Title: TOM1L1 TOM1-like protein 1, Homo sapiens (entries 1 to 169 of 339)

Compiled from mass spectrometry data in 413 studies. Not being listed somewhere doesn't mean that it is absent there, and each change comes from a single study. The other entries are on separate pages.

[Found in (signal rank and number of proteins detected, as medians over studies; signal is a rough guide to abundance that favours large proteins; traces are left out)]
* HepaRG cells: rank 290 of 2400 (1 study)
* IMR-90 cells: rank 670 of 8100 (1 study)
* BT-474 cells: rank 1100 of 5800 (4 studies, 560 to 1800)
* 2-cell embryo: rank 1200 of 6100 (1 study)
* hepatocyte spheroids: rank 930 of 3200 (1 study)
* germinal vesicle oocytes: rank 1300 of 6000 (1 study)
* anterior lens capsule: rank 1300 of 5500 (1 study)
* MFM223 and MDA-MB-231 cells: rank 1600 of 6900 (1 study)
* HT-29 cells: rank 1800 of 9100 (3 studies, 1500 to 2300)
* HCT-15 cells: rank 1500 of 5900 (2 studies, 1100 to 1900)
* H441 cells: rank 1800 of 7700 (2 studies, 1300 to 2300)
* MCF7-TR cells: rank 730 of 1300 (1 study)
* SW1463 cells: rank 2000 of 8600 (1 study)
* K029A cells: rank 1900 of 6600 (1 study)
* HEK293A cells: rank 1600 of 4400 (1 study)
* kidney: rank 1800 of 5400 (2 studies, 1400 to 2200)
* MKL-1 cells (Homo sapiens with Merkel cell polyomavirus): rank 1500 of 3900 (1 study)
* prostate cancer cells: rank 2500 of 9600 (1 study)
* BEAS-2B cells: rank 1900 of 5200 (2 studies, 1600 to 2200)
* melanoma cells: rank 2300 of 7400 (1 study)
* jejunal enteroids: rank 2200 of 6700 (1 study)
* LS1034 cells: rank 2500 of 7900 (1 study)
* pancreatic islets: rank 2000 of 5200 (2 studies, 1700 to 2300)
* A549-hACE2 cells (Homo sapiens with Severe acute respiratory syndrome coronavirus 2): rank 2300 of 6700 (1 study)
* keratinocytes: rank 1800 of 4000 (3 studies, 1600 to 2700)
* MelJuSo cells: rank 2300 of 6700 (1 study)
* stem cell-derived islets: rank 1900 of 4700 (1 study)
* jejunal enterocytes: rank 2200 of 6200 (1 study)
* A549-hACE2 cells: rank 2400 of 6700 (1 study)
* jejunal mucosa: rank 2300 of 6400 (1 study)
* SNU-387 cells: rank 2300 of 6300 (2 studies, 2000 to 2600)
* LS180 cells: rank 3000 of 11000 (1 study)
* mammary epithelial and breast cancer cell lines: rank 1900 of 4300 (1 study)
* oocytes: rank 1300 of 1900 (1 study)
* LNCaP cells: rank 2400 of 6300 (5 studies, 2200 to 3100)
* exocrine pancreas: rank 2300 of 5800 (2 studies)
* intestinal epithelial cell monolayers: rank 2200 of 5500 (1 study)
* bronchial epithelial cells (Homo sapiens with Severe acute respiratory syndrome coronavirus 2): rank 2200 of 5400 (1 study)
* HBEC3-KT cells: rank 2100 of 4600 (1 study)
* WaGa cells (Homo sapiens with Merkel cell polyomavirus): rank 1900 of 4000 (1 study)
* liver spheroids: rank 2400 of 5900 (1 study)
* colon goblet cells: rank 2600 of 6800 (1 study)
* rectal cancer: rank 2000 of 4000 (1 study)
* Flp-In T-REx 293 cells: rank 2900 of 8300 (1 study)
* Patu-T cells: rank 1700 of 2800 (1 study)
* intestinal organoid monolayers (Homo sapiens with microbial community): rank 2500 of 6300 (1 study)
* MCF7 and T47D cells: rank 2700 of 7400 (1 study)
* MCF-7 cells: rank 2600 of 6500 (16 studies, middle half 2400 to 3000)
* Mast97 cells: rank 3000 of 8700 (1 study)
* H1299 cells: rank 2800 of 7500 (2 studies, 2400 to 3300)
* pancreas: rank 2600 of 6300 (2 studies, 2100 to 3100)
* A549 cells (Homo sapiens with Influenza A virus): rank 2800 of 7100 (4 studies, 490 to 5500)
* MEL202 R625G-DEG cells: rank 2900 of 7900 (1 study)
* prostate tumor orthograft (Homo sapiens with Mus musculus): rank 1800 of 3000 (1 study)
* soleus muscle: rank 2500 of 5800 (1 study)
* VCaP cells: rank 2600 of 6300 (2 studies, 2100 to 3200)
* cortical organoids: rank 2300 of 4800 (1 study)
* DLD-1 cells: rank 2700 of 6600 (5 studies, 2400 to 3300)
* bronchial epithelial cells (Homo sapiens with Severe acute respiratory syndrome-related coronavirus): rank 2500 of 5400 (1 study)
* lung adenocarcinoma cells: rank 2900 of 7100 (2 studies, 2300 to 3400)
* Panc-1 cells: rank 2700 of 6200 (6 studies, 1500 to 3700)
* OE19 cells: rank 1900 of 3200 (1 study)
* bronchial epithelial cells: rank 2500 of 5500 (1 study)
* kidney cortex: rank 1900 of 3100 (1 study)
* cancer cell lines: rank 2800 of 6600 (1 study)
* HCC1937 cells: rank 2200 of 4100 (1 study)
* CHLA-266 cells: rank 1800 of 2700 (1 study)
* BT-20 cells: rank 2700 of 6000 (2 studies, 1900 to 3400)
* Ishikawa cells: rank 2900 of 6800 (1 study)
* A549 cells: rank 2800 of 6500 (23 studies, middle half 2300 to 3100)
* MCF10A cells: rank 3100 of 7400 (3 studies, 2800 to 3800)
* kidney tubular epithelial cells: rank 3400 of 9200 (1 study)
* EGI-1 cells: rank 2700 of 5800 (1 study)
* T24 cells: rank 3200 of 7700 (2 studies, 3000 to 3300)
* SH-SY5Y cells: rank 3100 of 7500 (11 studies, middle half 2800 to 4000)
* intrahepatic cholangiocarcinoma cell lines: rank 1900 of 2700 (1 study)
* cultured breast cell line: rank 3000 of 6900 (1 study)
* esophagus: rank 2500 of 4700 (2 studies, 1400 to 3600)
* 22Rv1 cells: rank 2900 of 6300 (4 studies, 2700 to 4400)
* A-498 cells: rank 3100 of 7400 (1 study)
* COR-L24 cells: rank 3400 of 8500 (1 study)
* AsPC-1 cells: rank 3000 of 6700 (1 study)
* pancreatic cancer cell lines: rank 2200 of 3500 (1 study)
* platelets: rank 2200 of 3800 (2 studies, 2200 to 2300)
* GAMG cells: rank 3000 of 6600 (1 study)
* T47D cells: rank 2600 of 5200 (6 studies, 1400 to 4700)
* MAST109 cells: rank 3400 of 8700 (1 study)
* HUVEC-CS cells: rank 2900 of 5900 (1 study)
* iPSC-derived retinal pigment epithelium: rank 3200 of 7600 (1 study)
* LPS141 cells: rank 3100 of 6600 (1 study)
* SNU-C5 cells (Homo sapiens with Escherichia coli): rank 3600 of 9100 (1 study)
* Merkel cell carcinoma xenograft tumor (Homo sapiens with Mus musculus): rank 3900 of 11000 (1 study)
* HaCaT cells: rank 3200 of 7100 (4 studies, 2700 to 3900)
* SNU-C5 cells: rank 3400 of 8000 (1 study)
* KM12C cells: rank 3200 of 6800 (1 study)
* SK-N-BE(2) cells: rank 3300 of 7600 (1 study)
* A549 cells (Homo sapiens with Simian adenovirus Y25 with Severe acute respiratory syndrome coronavirus 2): rank 3100 of 6400 (1 study)
* kidney tubulointerstitium: rank 3200 of 6800 (1 study)
* SK-OV-3 cells: rank 2700 of 4900 (1 study)
* RKO cells: rank 3200 of 6600 (4 studies, 1800 to 4000)
* pancreatic neuroendocrine neoplasm: rank 3300 of 7000 (1 study)
* blood platelets: rank 2500 of 4100 (1 study)
* SW480 cells: rank 3400 of 7400 (6 studies, 2100 to 4100)
* SUM159PT cells: rank 3000 of 5500 (3 studies, 2100 to 3400)
* choroid plexus organoids: rank 3200 of 6300 (1 study)
* SK-N-SH cells (Homo sapiens with Severe acute respiratory syndrome coronavirus 2): rank 2700 of 4600 (1 study)
* skin: rank 2700 of 4400 (2 studies, 2100 to 3300)
* KCNR cells: rank 3800 of 8700 (1 study)
* QBI-293 cells: rank 3400 of 7000 (1 study)
* HCT116 cells: rank 3300 of 6700 (18 studies, middle half 3000 to 3800)
* liver: rank 2800 of 4900 (11 studies, middle half 2600 to 3000)
* colon cancer cells: rank 3200 of 6100 (1 study)
* A549-ACE2 cells: rank 3100 of 6000 (2 studies, 2900 to 3400)
* Panc 10.05 cells: rank 3000 of 5500 (1 study)
* NIH:OVCAR-3 cells: rank 2900 of 4900 (1 study)
* Caco-2 cells: rank 3400 of 6800 (3 studies, 2600 to 4000)
* colon organoids: rank 3600 of 7500 (1 study)
* granulosa cells: rank 3100 of 5700 (1 study)
* NCI-H292 cells: rank 3200 of 6000 (1 study)
* blastocyst: rank 3100 of 5800 (1 study)
* PC-3 cells: rank 3500 of 7200 (6 studies, 2800 to 4200)
* HCCLM3 cells: rank 3200 of 5800 (1 study)
* SK-MEL-28 cells: rank 4300 of 11000 (1 study)
* prostate cancer organoids: rank 3500 of 7100 (1 study)
* A431 cells: rank 3300 of 6200 (2 studies, 2700 to 3900)
* aortic smooth muscle cells: rank 3000 of 5300 (1 study)
* low-grade serous ovarian carcinoma cell lines: rank 3100 of 5500 (1 study)
* cerebral organoids: rank 3500 of 6800 (3 studies, 2200 to 3800)
* A2780 cells: rank 3700 of 7600 (2 studies, 3400 to 3900)
* colorectal tumor: rank 3800 of 8000 (2 studies, 2900 to 4700)
* cancer-associated fibroblasts: rank 3400 of 6400 (1 study)
* KM12SM cells: rank 3500 of 6700 (1 study)
* EBC-1 cells: rank 3600 of 7100 (1 study)
* ARPE-19 cells: rank 3500 of 6600 (2 studies, 2500 to 4500)
* colorectal adenoma: rank 3400 of 6300 (2 studies, 3300 to 3500)
* A549-ACE2 cells (Homo sapiens with Severe acute respiratory syndrome coronavirus 2): rank 3300 of 6000 (2 studies, 3300 to 3400)
* MDA-MB-231 cells: rank 3500 of 6500 (8 studies, middle half 3300 to 3900)
* enteroids: rank 3400 of 6300 (1 study)
* osteoblasts: rank 3600 of 7100 (1 study)
* 1321N1 cells: rank 4500 of 11000 (1 study)
* sperm: rank 3100 of 5000 (3 studies, 2100 to 4100)
* SaOS-2 cells: rank 3600 of 7000 (1 study)
* HEK293 cells: rank 3700 of 7200 (22 studies, middle half 3300 to 4400)
* CaOV3 cells: rank 3100 of 5000 (1 study)
* transplanted colon organoids: rank 3000 of 4700 (1 study)
* TT cells: rank 4000 of 8100 (1 study)
* HAP1 cells: rank 3800 of 7200 (7 studies, 3400 to 4300)
* SNU-423 cells: rank 3600 of 6600 (1 study)
* H460 cells: rank 3600 of 6500 (1 study)
* A549-ACE2 cells (Homo sapiens with Severe acute respiratory syndrome-related coronavirus): rank 3400 of 5700 (1 study)
* giant cell tumor of bone cells: rank 3800 of 7000 (1 study)
* breast tumor: rank 3700 of 6700 (1 study)
* SKOV3-IP1 cells: rank 3500 of 6300 (1 study)
* HepG2 cells: rank 4000 of 7800 (11 studies, middle half 3700 to 4300)
* AGS cells: rank 3600 of 6400 (2 studies, 3500 to 3600)
* HEK293T cells: rank 3800 of 7200 (18 studies, middle half 2800 to 4200)
* HaCaT cells (Homo sapiens with Human alphaherpesvirus 1): rank 3400 of 5800 (1 study)
* BLM cells: rank 3900 of 7700 (1 study)
* hepatocytes: rank 3100 of 4800 (4 studies, 2700 to 3600)
* HEL cells: rank 3300 of 5500 (1 study)
* bladder cancer cell lines: rank 3200 of 4900 (1 study)
* U251 cells: rank 3400 of 5400 (1 study)
* BT-549 cells: rank 3100 of 4800 (1 study)
* patient-derived tumoroids: rank 3700 of 6600 (1 study)
* DU145 cells: rank 3600 of 6200 (2 studies, 3500 to 3800)
* SW620 cells: rank 3800 of 6800 (3 studies, 3200 to 4000)
* PSN1 cells: rank 4400 of 8900 (1 study)
* Flp-In 293 cells: rank 4100 of 7700 (1 study)
* peripheral blood mononuclear cells: rank 3800 of 6600 (1 study)